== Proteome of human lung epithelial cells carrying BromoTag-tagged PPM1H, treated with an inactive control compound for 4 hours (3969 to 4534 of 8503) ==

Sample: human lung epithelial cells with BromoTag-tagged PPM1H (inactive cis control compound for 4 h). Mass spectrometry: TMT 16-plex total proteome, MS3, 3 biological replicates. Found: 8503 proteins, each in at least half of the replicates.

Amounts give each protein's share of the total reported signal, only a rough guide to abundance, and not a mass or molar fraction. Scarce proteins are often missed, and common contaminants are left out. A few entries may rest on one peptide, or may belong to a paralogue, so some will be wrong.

gene,name,share (ppm)
GALNT4,Polypeptide N-acetylgalactosaminyltransferase 4,21
HBS1L,HBS1-like protein,21
GFER,FAD-linked sulfhydryl oxidase ALR,21
ARSB,Arylsulfatase B,21
ABI2,Abl interactor 2,21
MRPS12,Small ribosomal subunit protein uS12m,21
SNX17,Sorting nexin-17,21
AMIGO2,Amphoterin-induced protein 2,21
SAR1B,Small COPII coat GTPase SAR1B,21
GRK2,Beta-adrenergic receptor kinase 1,21
CRLF3,Cytokine receptor-like factor 3,21
ENOSF1,Mitochondrial enolase superfamily member 1,21
PRPF38A,Pre-mRNA-splicing factor 38A,21
METTL17,"Ribosome assembly protein METTL17, mitochondrial",21
PLSCR1,Phospholipid scramblase 1,21
PEX16,Peroxisomal membrane protein PEX16,21
ITCH,E3 ubiquitin-protein ligase Itchy homolog,21
MYO19,Unconventional myosin-XIX,21
CDC34,Ubiquitin-conjugating enzyme E2 R1,21
OSBPL11,Oxysterol-binding protein-related protein 11,21
FKBP7,Peptidyl-prolyl cis-trans isomerase FKBP7,21
CENPB,Major centromere autoantigen B,21
FCHO2,F-BAR domain only protein 2,21
DHRS1,Dehydrogenase/reductase SDR family member 1,21
DOCK1,Dedicator of cytokinesis protein 1,21
PPIL4,Peptidyl-prolyl cis-trans isomerase-like 4,21
BOD1L1,Biorientation of chromosomes in cell division protein 1-like 1,21
SLC22A3,Solute carrier family 22 member 3,21
ETFDH,"Electron transfer flavoprotein-ubiquinone oxidoreductase, mitochondrial",21
SIAE,Sialate O-acetylesterase,21
STEEP1,STING ER exit protein,21
IPO8,Importin-8,21
USP47,Ubiquitin carboxyl-terminal hydrolase 47,21
TSR2,Pre-rRNA-processing protein TSR2 homolog,21
USH1C,Harmonin,21
CLP1,Polyribonucleotide 5'-hydroxyl-kinase Clp1,21
DPH5,Diphthine methyl ester synthase,21
CIAO3,Cytosolic iron-sulfur assembly component 3,21
AKAP10,"A-kinase anchor protein 10, mitochondrial",21
NOL9,Polynucleotide 5'-hydroxyl-kinase NOL9,21
DBT,"Lipoamide acyltransferase component of branched-chain alpha-keto acid dehydrogenase complex, mitochondrial",21
PKN2,Serine/threonine-protein kinase N2,20
RNF214,RING finger protein 214,20
RAB27A,Ras-related protein Rab-27A,20
PALS1,Protein PALS1,20
AUH,"Methylglutaconyl-CoA hydratase, mitochondrial",20
CDC37L1,Hsp90 co-chaperone Cdc37-like 1,20
MAGED1,Melanoma-associated antigen D1,20
EIF1AD,Probable RNA-binding protein EIF1AD,20
FTSJ1,tRNA (cytidine(32)/guanosine(34)-2'-O)-methyltransferase,20
TSPAN6,Tetraspanin-6,20
APIP,Methylthioribulose-1-phosphate dehydratase,20
PABPC3,Polyadenylate-binding protein 3,20
MED20,Mediator of RNA polymerase II transcription subunit 20,20
MKRN2,E3 ubiquitin-protein ligase makorin-2,20
LRSAM1,E3 ubiquitin-protein ligase LRSAM1,20
SZRD1,SUZ RNA-binding domain-containing,20
BNIP1,Vesicle transport protein SEC20,20
THG1L,Probable tRNA(His) guanylyltransferase,20
DPAGT1,UDP-N-acetylglucosamine--dolichyl-phosphate N-acetylglucosaminephosphotransferase,20
USP17L3,Ubiquitin carboxyl-terminal hydrolase 17-like protein 3,20
LARS2,"Leucine--tRNA ligase, mitochondrial",20
PLCD3,"1-phosphatidylinositol 4,5-bisphosphate phosphodiesterase delta-3",20
RRAGA,Ras-related GTP-binding protein A,20
DHX8,ATP-dependent RNA helicase DHX8,20
PGGT1B,Geranylgeranyl transferase type-1 subunit beta,20
BLOC1S2,Biogenesis of lysosome-related organelles complex 1 subunit 2,20
TMEM177,Transmembrane protein 177,20
THBS1,Thrombospondin-1,20
PACS1,Phosphofurin acidic cluster sorting protein 1,20
SMIM20,Small integral membrane protein 20,20
PIGU,GPI-anchor transamidase component PIGU,20
DHPS,Deoxyhypusine synthase,20
LRATD2,Protein LRATD2,20
GINS4,DNA replication complex GINS protein SLD5,20
ECE1,Endothelin-converting enzyme 1,20
PTGS2,Prostaglandin G/H synthase 2,20
NAA30,N-alpha-acetyltransferase 30,20
CEP170,Centrosomal protein of 170 kDa,20
MYO9B,Unconventional myosin-IXb,20
OGFOD1,Prolyl 3-hydroxylase OGFOD1,20
SMG8,Nonsense-mediated mRNA decay factor SMG8,20
HEATR3,HEAT repeat-containing protein 3,20
ACSS2,"Acetyl-coenzyme A synthetase, cytoplasmic",20
UVRAG,UV radiation resistance-associated gene protein,20
TOM1L1,TOM1-like protein 1,20
DENND5B,DENN domain-containing protein 5B,20
CHRAC1,Chromatin accessibility complex protein 1,20
ERBIN,Erbin,20
FLVCR1,Choline/ethanolamine transporter FLVCR1,20
TSR3,18S rRNA aminocarboxypropyltransferase,20
LRRC20,Leucine-rich repeat-containing protein 20,20
S100A14,Protein S100-A14,20
NUSAP1,Nucleolar and spindle-associated protein 1,20
TEAD1,Transcriptional enhancer factor TEF-1,20
HSF1,Heat shock factor protein 1,20
MED4,Mediator of RNA polymerase II transcription subunit 4,20
COX15,Heme A synthase COX15,20
NARS2,Asparaginyl-tRNA synthetase,20
SYNRG,Synergin gamma,20
PI4K2A,Phosphatidylinositol 4-kinase type 2-alpha,20
EHBP1L1,EH domain-binding protein 1-like protein 1,20
UBL5,Ubiquitin-like protein 5,20
SUPT4H1,Transcription elongation factor SPT4,20
ATPAF2,ATP synthase mitochondrial F1 complex assembly factor 2,20
RNF34,E3 ubiquitin-protein ligase RNF34,20
ITPK1,Inositol-tetrakisphosphate 1-kinase,20
TOX4,TOX high mobility group box family member 4,20
SLC52A2,"Solute carrier family 52, riboflavin transporter, member 2",20
ZNF330,Zinc finger protein 330,20
ICA1,Islet cell autoantigen 1,20
WDR44,WD repeat-containing protein 44,20
GGCX,Vitamin K-dependent gamma-carboxylase,20
USE1,Vesicle transport protein USE1,20
ZFYVE16,Zinc finger FYVE domain-containing protein 16,20
ZFX,Zinc finger X-chromosomal protein,20
MAN2B1,Lysosomal alpha-mannosidase,20
RAB2B,Ras-related protein Rab-2B,20
ASCC2,Activating signal cointegrator 1 complex subunit 2,20
ARMC10,Armadillo repeat-containing protein 10,20
NKAP,NF-kappa-B-activating protein,20
RPIA,Ribose-5-phosphate isomerase,20
STON2,Stonin-2,20
LPCAT2,Lysophosphatidylcholine acyltransferase 2,20
KCTD21,BTB/POZ domain-containing protein KCTD21,20
CRELD2,Protein disulfide isomerase CRELD2,20
SENP3,Sentrin-specific protease 3,20
EI24,Etoposide-induced protein 2.4 homolog,20
PHF21A,PHD finger protein 21A,20
IL27,Interleukin-27 subunit alpha,20
ERCC2,General transcription and DNA repair factor IIH helicase subunit XPD,20
SLC44A1,Choline transporter-like protein 1,20
ARR3,Arrestin-C,20
KAT7,Histone acetyltransferase KAT7,20
MRM3,"rRNA methyltransferase 3, mitochondrial",20
MED1,Mediator of RNA polymerase II transcription subunit 1,20
ALG6,"Dolichyl pyrophosphate Man9GlcNAc2 alpha-1,3-glucosyltransferase",20
CNOT2,CCR4-NOT transcription complex subunit 2,20
TBC1D10B,TBC1 domain family member 10B,20
ERI3,ERI1 exoribonuclease 3,20
UBE2G1,Ubiquitin-conjugating enzyme E2 G1,20
MCAT,"Malonyl-CoA-acyl carrier protein transacylase, mitochondrial",20
NMI,N-myc-interactor,20
GATM,"Glycine amidinotransferase, mitochondrial",19
JUND,Transcription factor JunD,19
RABGAP1,Rab GTPase-activating protein 1,19
CDK5RAP3,CDK5 regulatory subunit-associated protein 3,19
RSPRY1,RING finger and SPRY domain-containing protein 1,19
SUGP2,SURP and G-patch domain-containing protein 2,19
LANCL2,LanC-like protein 2,19
CHD8,Chromodomain-helicase-DNA-binding protein 8,19
BTAF1,TATA-binding protein-associated factor 172,19
SAMD4B,Protein Smaug homolog 2,19
BTBD2,BTB/POZ domain-containing protein 2,19
CMTM6,CKLF-like MARVEL transmembrane domain-containing protein 6,19
NBAS,NBAS subunit of NRZ tethering complex,19
PTCD1,"Pentatricopeptide repeat-containing protein 1, mitochondrial",19
RAMAC,RNA guanine-N7 methyltransferase activating subunit,19
FLRT3,Leucine-rich repeat transmembrane protein FLRT3,19
MRTFB,Myocardin-related transcription factor B,19
RAP1A,Ras-related protein Rap-1A,19
KIDINS220,Kinase D-interacting substrate of 220 kDa,19
SLC12A9,Solute carrier family 12 member 9,19
SCAF11,Protein SCAF11,19
PARP2,Poly [ADP-ribose] polymerase 2,19
RIOX1,Ribosomal oxygenase 1,19
SYNE1,Nesprin-1,19
DAGLB,Diacylglycerol lipase-beta,19
VPS50,Syndetin,19
DHX34,Probable ATP-dependent RNA helicase DHX34,19
HAUS6,HAUS augmin-like complex subunit 6,19
CSRP2,Cysteine and glycine-rich protein 2,19
CAPNS2,Calpain small subunit 2,19
STAT5B,Signal transducer and activator of transcription 5B,19
INPP4B,Inositol polyphosphate 4-phosphatase type II,19
BCL10,B-cell lymphoma/leukemia 10,19
DIP2B,Disco-interacting protein 2 homolog B,19
NECAP1,Adaptin ear-binding coat-associated protein 1,19
QRSL1,"Glutamyl-tRNA(Gln) amidotransferase subunit A, mitochondrial",19
PLPP2,Phospholipid phosphatase 2,19
ZC2HC1A,Zinc finger C2HC domain-containing protein 1A,19
ABCB10,"ATP-binding cassette sub-family B member 10, mitochondrial",19
CENPVL1,Centromere protein V-like protein 1,19
RICTOR,Rapamycin-insensitive companion of mTOR,19
TRIM56,E3 ubiquitin-protein ligase TRIM56,19
VPS26C,Vacuolar protein sorting-associated protein 26C,19
REEP4,Receptor expression-enhancing protein 4,19
KDM2A,Lysine-specific demethylase 2A,19
PON1,Serum paraoxonase/arylesterase 1,19
LMF2,Lipase maturation factor 2,19
FANCM,Fanconi anemia group M protein,19
TELO2,Telomere length regulation protein TEL2 homolog,19
AHR,Aryl hydrocarbon receptor,19
MOCOS,Molybdenum cofactor sulfurase,19
USP24,Ubiquitin carboxyl-terminal hydrolase 24,19
GALC,Galactocerebrosidase,19
RRAS2,Ras-related protein R-Ras2,19
DOP1B,Protein DOP1B,19
URB1,Nucleolar pre-ribosomal-associated protein 1,19
CCNB2,G2/mitotic-specific cyclin-B2,19
DDI2,Protein DDI1 homolog 2,19
RTL8C,Retrotransposon Gag-like protein 8C,19
CUL2,Cullin-2,19
KLHL34,Kelch-like protein 34,19
GORAB,RAB6-interacting golgin,19
YTHDF2,YTH domain-containing family protein 2,19
AK6,Adenylate kinase isoenzyme 6,19
PIGO,"GPI ethanolamine phosphate transferase 3, catalytic subunit",19
GPATCH8,G patch domain-containing protein 8,19
RING1,E3 ubiquitin-protein ligase RING1,19
ARMC1,Armadillo repeat-containing protein 1,19
IGF2BP2,Insulin-like growth factor 2 mRNA-binding protein 2,19
VKORC1,Vitamin K epoxide reductase complex subunit 1,19
SPC24,Kinetochore protein Spc24,19
BCKDHB,"2-oxoisovalerate dehydrogenase subunit beta, mitochondrial",19
ARMCX3,Armadillo repeat-containing X-linked protein 3,19
SRCAP,Helicase SRCAP,19
SCRN2,Secernin-2,19
BOD1,Biorientation of chromosomes in cell division protein 1,19
CASP7,Caspase-7,19
PREPL,Prolyl endopeptidase-like,19
CLTCL1,Clathrin heavy chain 2,19
BAG1,BAG family molecular chaperone regulator 1,19
XRN1,5'-3' exoribonuclease 1,19
TRMT11,tRNA (guanine(10)-N(2))-methyltransferase TRMT11,19
CHEK2,Serine/threonine-protein kinase Chk2,19
ZC3HC1,Zinc finger C3HC-type protein 1,19
GAMT,Guanidinoacetate N-methyltransferase,19
CEP55,Centrosomal protein of 55 kDa,19
ATP6AP2,Renin receptor,19
PPHLN1,Periphilin-1,19
EED,Polycomb protein EED,19
MFN1,Mitofusin-1,19
KYAT1,Kynurenine--oxoglutarate transaminase 1,19
ERCC3,General transcription and DNA repair factor IIH helicase/translocase subunit XPB,19
NCOA7,Nuclear receptor coactivator 7,19
CHCHD6,MICOS complex subunit MIC25,19
FKBP15,FK506-binding protein 15,19
VPS18,Vacuolar protein sorting-associated protein 18 homolog,19
ORC5,Origin recognition complex subunit 5,19
DCAF8,DDB1- and CUL4-associated factor 8,19
DSC2,Desmocollin-2,19
LIN7A,Protein lin-7 homolog A,19
XPO4,Exportin-4,19
OARD1,ADP-ribose glycohydrolase OARD1,19
MSH3,DNA mismatch repair protein Msh3,19
OPLAH,5-oxoprolinase,19
WDFY1,WD repeat and FYVE domain-containing protein 1,19
CTDP1,RNA polymerase II subunit A C-terminal domain phosphatase,19
TIMELESS,Protein timeless homolog,19
CNPY3,Protein canopy homolog 3,19
PELP1,"Proline-, glutamic acid- and leucine-rich protein 1",19
FANCD2,Fanconi anemia group D2 protein,19
MAP2K6,Dual specificity mitogen-activated protein kinase kinase 6,19
SLC25A16,Solute carrier family 25 member 16,19
UBASH3B,Ubiquitin-associated and SH3 domain-containing protein B,19
PDZK1,Na(+)/H(+) exchange regulatory cofactor NHE-RF3,19
KIAA0319L,Dyslexia-associated protein KIAA0319-like protein,19
SMG1,Serine/threonine-protein kinase SMG1,19
NVL,Nuclear valosin-containing protein-like,19
MB,Myoglobin,19
CASTOR2,Cytosolic arginine sensor for mTORC1 subunit 2,19
CLYBL,"Citramalyl-CoA lyase, mitochondrial",19
NSD3,Histone-lysine N-methyltransferase NSD3,19
SLC39A11,Zinc transporter ZIP11,18
HDAC4,Histone deacetylase 4,18
ELOVL5,Very long chain fatty acid elongase 5,18
MED12,Mediator of RNA polymerase II transcription subunit 12,18
FAM114A2,Protein FAM114A2,18
NACC1,Nucleus accumbens-associated protein 1,18
TRUB2,"Pseudouridylate synthase TRUB2, mitochondrial",18
ADPRS,ADP-ribosylhydrolase ARH3,18
MTFP1,Mitochondrial fission process protein 1,18
CBR4,3-oxoacyl-[acyl-carrier-protein] reductase,18
ANKRD28,Serine/threonine-protein phosphatase 6 regulatory ankyrin repeat subunit A,18
MID1IP1,Mid1-interacting protein 1,18
NSRP1,Nuclear speckle splicing regulatory protein 1,18
NR2C2AP,Nuclear receptor 2C2-associated protein,18
MBTPS2,Membrane-bound transcription factor site-2 protease,18
RSF1,Remodeling and spacing factor 1,18
UPF2,Regulator of nonsense transcripts 2,18
TUBGCP2,Gamma-tubulin complex component 2,18
SUGP1,SURP and G-patch domain-containing protein 1,18
RPS6KB1,Ribosomal protein S6 kinase beta-1,18
ITPRIP,"Inositol 1,4,5-trisphosphate receptor-interacting protein",18
GAN,Gigaxonin,18
LARP4B,La-related protein 4B,18
SMPDL3B,Acid sphingomyelinase-like phosphodiesterase 3b,18
RHOB,Rho-related GTP-binding protein RhoB,18
SARAF,Store-operated calcium entry-associated regulatory factor,18
RNF181,E3 ubiquitin-protein ligase RNF181,18
CCNH,Cyclin-H,18
PAIP2,Polyadenylate-binding protein-interacting protein 2,18
PPM1F,Protein phosphatase 1F,18
ELMO1,Engulfment and cell motility protein 1,18
WTAP,Pre-mRNA-splicing regulator WTAP,18
SP3,Transcription factor Sp3,18
SMAD5,Mothers against decapentaplegic homolog 5,18
IQSEC2,IQ motif and SEC7 domain-containing protein 2,18
BAZ2A,Bromodomain adjacent to zinc finger domain protein 2A,18
GATAD2A,Transcriptional repressor p66-alpha,18
DMAP1,DNA methyltransferase 1-associated protein 1,18
RFC1,Replication factor C subunit 1,18
SIRPA,Tyrosine-protein phosphatase non-receptor type substrate 1,18
IGFBP4,Insulin-like growth factor-binding protein 4,18
SFSWAP,"Splicing factor, suppressor of white-apricot homolog",18
MPHOSPH8,M-phase phosphoprotein 8,18
KCTD15,BTB/POZ domain-containing protein KCTD15,18
SLC25A46,Mitochondrial outer membrane protein SLC25A46,18
SMC6,Structural maintenance of chromosomes protein 6,18
OCRL,Inositol polyphosphate 5-phosphatase OCRL,18
AFDN,Afadin,18
TERF2,Telomeric repeat-binding factor 2,18
ACAD8,"Isobutyryl-CoA dehydrogenase, mitochondrial",18
DNAJC5,DnaJ homolog subfamily C member 5,18
HEATR5A,HEAT repeat-containing protein 5A,18
COG1,Conserved oligomeric Golgi complex subunit 1,18
METTL13,eEF1A lysine and N-terminal methyltransferase,18
ECD,Protein ecdysoneless homolog,18
CERS6,Ceramide synthase 6,18
STARD3NL,STARD3 N-terminal-like protein,18
GNB1L,Guanine nucleotide-binding protein subunit beta-like protein 1,18
MGAT1,"Alpha-1,3-mannosyl-glycoprotein 2-beta-N-acetylglucosaminyltransferase",18
HSD17B7,3-keto-steroid reductase/17-beta-hydroxysteroid dehydrogenase 7,18
TK2,"Thymidine kinase 2, mitochondrial",18
FGF2,Fibroblast growth factor 2,18
MTMR9,Myotubularin-related protein 9,18
APTX,Aprataxin,18
GPRIN1,G protein-regulated inducer of neurite outgrowth 1,18
TRIM32,E3 ubiquitin-protein ligase TRIM32,18
CCDC167,Coiled-coil domain-containing protein 167,18
ZNF346,Zinc finger protein 346,18
CD38,ADP-ribosyl cyclase/cyclic ADP-ribose hydrolase 1,18
RPUSD3,Mitochondrial mRNA pseudouridine synthase RPUSD3,18
PRPF39,Pre-mRNA-processing factor 39,18
TAX1BP1,Tax1-binding protein 1,18
XRCC4,DNA repair protein XRCC4,18
CRIPT,Cysteine-rich PDZ-binding protein,18
WDR48,WD repeat-containing protein 48,18
TMEM165,Putative divalent cation/proton antiporter TMEM165,18
PCF11,Pre-mRNA cleavage complex 2 protein Pcf11,18
PPP6R1,Serine/threonine-protein phosphatase 6 regulatory subunit 1,18
MED13L,Mediator of RNA polymerase II transcription subunit 13-like,18
BACC1,BPTF-associated chromatin complex component 1,18
RBPMS,RNA-binding protein with multiple splicing,18
VPS36,Vacuolar protein-sorting-associated protein 36,18
RAB24,Ras-related protein Rab-24,18
RPP38,Ribonuclease P protein subunit p38,18
POLR3E,DNA-directed RNA polymerase III subunit RPC5,18
DCAF7,DDB1- and CUL4-associated factor 7,18
RAPGEF6,Rap guanine nucleotide exchange factor 6,18
TTI2,TELO2-interacting protein 2,18
COG3,Conserved oligomeric Golgi complex subunit 3,18
MTFMT,"Methionyl-tRNA formyltransferase, mitochondrial",18
C9orf78,Splicing factor C9orf78,18
RARS2,"Probable arginine--tRNA ligase, mitochondrial",18
STIM2,Stromal interaction molecule 2,18
METTL14,N(6)-adenosine-methyltransferase non-catalytic subunit METTL14,18
UCKL1,Uridine-cytidine kinase-like 1,18
CDC42EP4,Cdc42 effector protein 4,18
ZNF579,Zinc finger protein 579,18
STK3,Serine/threonine-protein kinase 3,18
AARS2,"Alanine--tRNA ligase, mitochondrial",18
DDX28,Probable ATP-dependent RNA helicase DDX28,18
INPP4A,Inositol polyphosphate-4-phosphatase type I A,17
UXT,Protein UXT,17
HSPA12A,Heat shock 70 kDa protein 12A,17
BCL7B,B-cell CLL/lymphoma 7 protein family member B,17
GABARAP,Gamma-aminobutyric acid receptor-associated protein,17
BCAR1,Breast cancer anti-estrogen resistance protein 1,17
SETDB1,Histone-lysine N-methyltransferase SETDB1,17
PITPNM1,Membrane-associated phosphatidylinositol transfer protein 1,17
NAB2,NGFI-A-binding protein 2,17
HIKESHI,Protein Hikeshi,17
STX18,Syntaxin-18,17
UBXN7,UBX domain-containing protein 7,17
INTS10,Integrator complex subunit 10,17
CDYL,Chromodomain Y-like protein,17
CALCOCO2,Calcium-binding and coiled-coil domain-containing protein 2,17
BET1L,BET1-like protein,17
NOM1,Nucleolar MIF4G domain-containing protein 1,17
RLIG1,RNA ligase 1,17
NAAA,N-acylethanolamine-hydrolyzing acid amidase,17
HPS6,BLOC-2 complex member HPS6,17
CD276,CD276 antigen,17
GET4,Golgi to ER traffic protein 4 homolog,17
PSEN1,Presenilin-1,17
AKAP8L,A-kinase anchor protein 8-like,17
HNRNPA1L2,Heterogeneous nuclear ribonucleoprotein A1-like 2,17
MRPS21,Small ribosomal subunit protein bS21m,17
SMOC1,SPARC-related modular calcium-binding protein 1,17
WRNIP1,ATPase WRNIP1,17
ISYNA1,Inositol-3-phosphate synthase 1,17
CHUK,Inhibitor of nuclear factor kappa-B kinase subunit alpha,17
PSMB10,Proteasome subunit beta type-10,17
SSR3,Translocon-associated protein subunit gamma,17
FERMT1,Fermitin family homolog 1,17
STAG1,Cohesin subunit SA-1,17
GINS1,DNA replication complex GINS protein PSF1,17
MTM1,Myotubularin,17
NDC1,Nucleoporin NDC1,17
RASA1,Ras GTPase-activating protein 1,17
MICA,MHC class I polypeptide-related sequence A,17
CHDH,"Choline dehydrogenase, mitochondrial",17
LAMB2,Laminin subunit beta-2,17
BCAP29,B-cell receptor-associated protein 29,17
SLC7A7,Y+L amino acid transporter 1,17
HOMER3,Homer protein homolog 3,17
TOMM5,Mitochondrial import receptor subunit TOM5 homolog,17
UTP3,Something about silencing protein 10,17
SYNE2,Nesprin-2,17
USP36,Ubiquitin carboxyl-terminal hydrolase 36,17
PARD3,Partitioning defective 3 homolog,17
SMYD3,Histone-lysine N-methyltransferase SMYD3,17
TMEM245,Transmembrane protein 245,17
CAAP1,Caspase activity and apoptosis inhibitor 1,17
PARL,"Presenilin-associated rhomboid-like protein, mitochondrial",17
ODR4,Protein odr-4 homolog,17
NDUFAF5,"Arginine-hydroxylase NDUFAF5, mitochondrial",17
POLR2M,"DNA-directed RNA polymerase II subunit GRINL1A, isoforms 4/5",17
ELP6,Elongator complex protein 6,17
FMNL1,Formin-like protein 1,17
SMARCAD1,SWI/SNF-related matrix-associated actin-dependent regulator of chromatin subfamily A containing DEAD/H box 1,17
CDC40,Pre-mRNA-processing factor 17,17
DDX31,ATP-dependent DNA helicase DDX31,17
TRPM4,Transient receptor potential cation channel subfamily M member 4,17
TGIF1,Homeobox protein TGIF1,17
CEP131,Centrosomal protein of 131 kDa,17
CSNK1G3,Casein kinase I isoform gamma-3,17
RAB23,Ras-related protein Rab-23,17
CARMIL1,F-actin-uncapping protein LRRC16A,17
URB2,Unhealthy ribosome biogenesis protein 2 homolog,17
TRABD,TraB domain-containing protein,17
GPX2,Glutathione peroxidase 2,17
PPP2CB,Serine/threonine-protein phosphatase 2A catalytic subunit beta isoform,17
SDC4,Syndecan-4,17
REEP3,Receptor expression-enhancing protein 3,17
GSK3B,Glycogen synthase kinase-3 beta,17
PCDH9,Protocadherin-9,17
UBE2D1,Ubiquitin-conjugating enzyme E2 D1,17
AP3S1,AP-3 complex subunit sigma-1,17
NSUN4,5-cytosine rRNA methyltransferase NSUN4,17
RTN4IP1,"NAD(P)H oxidoreductase RTN4IP1, mitochondrial",17
CEPT1,Choline/ethanolaminephosphotransferase 1,17
FBLN1,Fibulin-1,17
CRYM,Ketimine reductase mu-crystallin,17
DUS3L,tRNA-dihydrouridine(47) synthase [NAD(P)(+)]-like,17
SPATA20,Spermatogenesis-associated protein 20,17
GPR108,Protein GPR108,17
EPN2,Epsin-2,17
GSDME,Gasdermin-E,17
TCF12,Transcription factor 12,17
ITSN2,Intersectin-2,17
MEGF9,Multiple epidermal growth factor-like domains protein 9,17
PXMP4,Peroxisomal membrane protein 4,17
VPS37A,Vacuolar protein sorting-associated protein 37A,17
HACL1,2-hydroxyacyl-CoA lyase 1,17
ARHGEF12,Rho guanine nucleotide exchange factor 12,17
FIG4,Polyphosphoinositide phosphatase,17
SOS1,Son of sevenless homolog 1,17
SDC2,Syndecan-2,17
ACAA1,"3-ketoacyl-CoA thiolase, peroxisomal",17
FOXK2,Forkhead box protein K2,17
TRIM26,Tripartite motif-containing protein 26,17
KIF1B,Kinesin-like protein KIF1B,17
USP4,Ubiquitin carboxyl-terminal hydrolase 4,17
SLC12A7,Solute carrier family 12 member 7,17
ATP5PF,"ATP synthase peripheral stalk subunit F6, mitochondrial",17
MMTAG2,Multiple myeloma tumor-associated protein 2,17
KIF3B,Kinesin-like protein KIF3B,17
RBM19,Probable RNA-binding protein 19,17
ZDHHC5,Palmitoyltransferase ZDHHC5,16
COQ5,"2-methoxy-6-polyprenyl-1,4-benzoquinol methylase, mitochondrial",16
CMC2,COX assembly mitochondrial protein 2 homolog,16
ZNHIT2,Zinc finger HIT domain-containing protein 2,16
NUDT4,Diphosphoinositol polyphosphate phosphohydrolase 2,16
SAP30L,Histone deacetylase complex subunit SAP30L,16
POLE,DNA polymerase epsilon catalytic subunit A,16
TPRKB,EKC/KEOPS complex subunit TPRKB,16
ZC3H7B,Zinc finger CCCH domain-containing protein 7B,16
MTA3,Metastasis-associated protein MTA3,16
CWC27,Spliceosome-associated protein CWC27 homolog,16
BECN1,Beclin-1,16
RMC1,Regulator of MON1-CCZ1 complex,16
OSBPL3,Oxysterol-binding protein-related protein 3,16
CANT1,Soluble calcium-activated nucleotidase 1,16
NFIA,Nuclear factor 1 A-type,16
SYNPO,Synaptopodin,16
CHD3,Chromodomain-helicase-DNA-binding protein 3,16
TENT4B,Terminal nucleotidyltransferase 4B,16
LTV1,Protein LTV1 homolog,16
NECAP2,Adaptin ear-binding coat-associated protein 2,16
PTDSS2,Phosphatidylserine synthase 2,16
ZC3H13,Zinc finger CCCH domain-containing protein 13,16
NUMBL,Numb-like protein,16
ZNF428,Zinc finger protein 428,16
DNAJB4,DnaJ homolog subfamily B member 4,16
IVNS1ABP,Influenza virus NS1A-binding protein,16
LENG1,Leukocyte receptor cluster member 1,16
KIF22,Kinesin-like protein KIF22,16
CDK5RAP1,Mitochondrial tRNA methylthiotransferase CDK5RAP1,16
EHMT2,Histone-lysine N-methyltransferase EHMT2,16
CEP41,Centrosomal protein of 41 kDa,16
MEPCE,7SK snRNA methylphosphate capping enzyme,16
ANAPC4,Anaphase-promoting complex subunit 4,16
SLC26A2,Sulfate transporter,16
UBR2,E3 ubiquitin-protein ligase UBR2,16
COMTD1,Catechol O-methyltransferase domain-containing protein 1,16
GOLPH3L,Golgi phosphoprotein 3-like,16
ITGA5,Integrin alpha-5,16
TMEM65,Transmembrane protein 65,16
GPR27,Probable G-protein coupled receptor 27,16
PRAG1,Inactive tyrosine-protein kinase PRAG1,16
CPNE8,Copine-8,16
TRMT1,tRNA (guanine(26)-N(2))-dimethyltransferase,16
WDR70,WD repeat-containing protein 70,16
ATAD2,ATPase family AAA domain-containing protein 2,16
TSC22D4,TSC22 domain family protein 4,16
TRIP6,Thyroid receptor-interacting protein 6,16
ZFP91,E3 ubiquitin-protein ligase ZFP91,16
CABP7,Calcium-binding protein 7,16
RSL24D1,Probable ribosome biogenesis protein RLP24,16
AFG2A,ATPase family gene 2 protein homolog A,16
AJUBA,LIM domain-containing protein ajuba,16
GEMIN6,Gem-associated protein 6,16
NKIRAS2,NF-kappa-B inhibitor-interacting Ras-like protein 2,16
TMEM201,Transmembrane protein 201,16
CTTNBP2NL,CTTNBP2 N-terminal-like protein,16
C5orf24,UPF0461 protein C5orf24,16
RPS6KB2,Ribosomal protein S6 kinase beta-2,16
MLYCD,"Malonyl-CoA decarboxylase, mitochondrial",16
JTB,Protein JTB,16
MIF4GD,MIF4G domain-containing protein,16
CTDSPL2,CTD small phosphatase-like protein 2,16
POP7,Ribonuclease P protein subunit p20,16
LIMD1,LIM domain-containing protein 1,16
CEP43,Centrosomal protein 43,16
B3GALT6,"Beta-1,3-galactosyltransferase 6",16
DBR1,Lariat debranching enzyme,16
EML1,Echinoderm microtubule-associated protein-like 1,16
TBC1D4,TBC1 domain family member 4,16
CTH,Cystathionine gamma-lyase,16
MICAL3,[F-actin]-monooxygenase MICAL3,16
MGAT2,"Alpha-1,6-mannosyl-glycoprotein 2-beta-N-acetylglucosaminyltransferase",16
CBX4,E3 SUMO-protein ligase CBX4,16
CLASRP,CLK4-associating serine/arginine rich protein,16
GPN1,GPN-loop GTPase 1,16
POU2F1,"POU domain, class 2, transcription factor 1",16
RNF25,E3 ubiquitin-protein ligase RNF25,16
CHD9,Chromodomain-helicase-DNA-binding protein 9,16
FBXO7,F-box only protein 7,16
COG2,Conserved oligomeric Golgi complex subunit 2,16
MRRF,"Ribosome-recycling factor, mitochondrial",16
BICD2,Protein bicaudal D homolog 2,16
ZNF800,Zinc finger protein 800,16
GFPT2,Glutamine--fructose-6-phosphate aminotransferase [isomerizing] 2,16
SMAD4,Mothers against decapentaplegic homolog 4,16
NAGA,Alpha-N-acetylgalactosaminidase,16
GNAQ,Guanine nucleotide-binding protein G(q) subunit alpha,16
CPVL,Probable serine carboxypeptidase CPVL,16
VIRMA,Protein virilizer homolog,16
SCFD2,Sec1 family domain-containing protein 2,16
RPS19BP1,Active regulator of SIRT1,16
MFN2,Mitofusin-2,16
ADCY9,Adenylate cyclase type 9,16
LSM1,U6 snRNA-associated Sm-like protein LSm1,16